**RpS4 (Small ribosomal subunit protein eS4), Drosophila melanogaster**

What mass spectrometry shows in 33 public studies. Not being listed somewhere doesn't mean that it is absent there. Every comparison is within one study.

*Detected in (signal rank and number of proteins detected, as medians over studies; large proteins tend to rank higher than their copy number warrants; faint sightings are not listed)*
- testis; rank 99 of 5700 (1 study)
- S2 cells; rank 49 of 1400 (1 study)
- male accessory gland; rank 54 of 1500 (1 study)
- S2R+ cells; rank 100 of 4200 (1 study)
- S2 cells (Drosophila melanogaster with Cricket paralysis virus); rank 43 of 750 (2 studies, 27 to 59)
- prepupa; rank 140 of 6900 (1 study)
- trachea; rank 51 of 700 (1 study)
- larva; rank 260 of 5100 (2 studies, 160 to 350)
- head; rank 240 of 4600 (4 studies, 160 to 540)
- whole body; rank 180 of 2500 (4 studies, 45 to 380)
- flight muscle; rank 180 of 2200 (1 study)
- midgut; rank 150 of 1400 (3 studies, 140 to 210)
- embryo; rank 240 of 1600 (1 study)
- female reproductive tract; rank 260 of 1700 (1 study)
- preblastoderm embryo extract; rank 450 of 2500 (1 study)

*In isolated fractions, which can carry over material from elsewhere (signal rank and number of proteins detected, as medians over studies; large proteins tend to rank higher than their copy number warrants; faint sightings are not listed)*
- S2 cells, lipid droplets; rank 30 of 4100 (1 study)
- embryo, nucleus; rank 43 of 3600 (1 study)
- embryo, nuclear matrix; rank 35 of 1300 (1 study)
- L2-4 cells, cytoplasm; rank 60 of 3300 (1 study)
- L2-4 cells, soluble nuclear extract; rank 70 of 3800 (1 study)
- L2-4 cells, membranes; rank 78 of 3900 (1 study)
- L2-4 cells, final pellet; rank 78 of 3300 (1 study)
- L2-4 cells, chromatin; rank 97 of 3400 (1 study)
- Kc167 cells, nucleus; rank 190 of 3600 (1 study)
- brain, mitochondria; rank 310 of 2000 (1 study)

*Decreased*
- P. entomophila infection (16 h) vs uninfected — dissected guts of adult female Drosophila melanogaster — 1.8x (n=5)
- lgl mutant vs wild type, at 18 h — heads of adult Drosophila melanogaster — 2.4x (n=3)
- Fl(2)d knockdown vs lacZ control knockdown — Drosophila S2R+ cells — 1.6x (n=4)

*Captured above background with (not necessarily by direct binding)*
- GFP-Aub pull-down vs GFP alone — anti-GFP pull-downs from 0-2 h Drosophila melanogaster embryos expressing cytoplasmic GFP — 5.5x (n=4)
- GFP-Aub pull-down in oskar mutant embryos vs GFP alone — anti-GFP pull-downs from 0-2 h Drosophila melanogaster embryos expressing cytoplasmic GFP — 4.6x (n=4)
- NTAP-Ph pull-down vs mock pull-down — anti-protein A pull-downs from cryo-milled Drosophila melanogaster embryos — 3.3x (n=3)
- Golgi Mgat2-TurboID vs cytosolic V5-TurboID labeling — NeutrAvidin pull-downs of biotinylated proteins from fat body of Drosophila melanogaster larvae 6 h after wing imaginal disc ablation — 2.4x (n=3)
- ER BirA*G3-ER vs cytosolic V5-TurboID labeling — NeutrAvidin pull-downs of biotinylated proteins from fat body of Drosophila melanogaster larvae 6 h after wing imaginal disc ablation — 2.2x (n=3)
- Golgi Mgat2-TurboID vs cytosolic V5-TurboID labeling — NeutrAvidin pull-downs of biotinylated proteins from fat body of Drosophila melanogaster larvae 0 h after wing imaginal disc ablation — 2.6x (n=3)
- ER BirA*G3-ER vs cytosolic V5-TurboID labeling — NeutrAvidin pull-downs of biotinylated proteins from fat body of Drosophila melanogaster larvae 0 h after wing imaginal disc ablation — 2.7x (n=3)

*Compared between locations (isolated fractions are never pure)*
- jump muscle vs flight muscle — Drosophila melanogaster — 2.3x lower (n=2)

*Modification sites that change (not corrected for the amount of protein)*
- K230 SUMOylation (diGly remnant on lysine) (P41042): 6xHis-SUMO-TR pull-down vs wild-type control pull-down — ovaries of adult Drosophila melanogaster, Ni-affinity purified and K-GG enriched — quantified only in His-SUMO (n=3)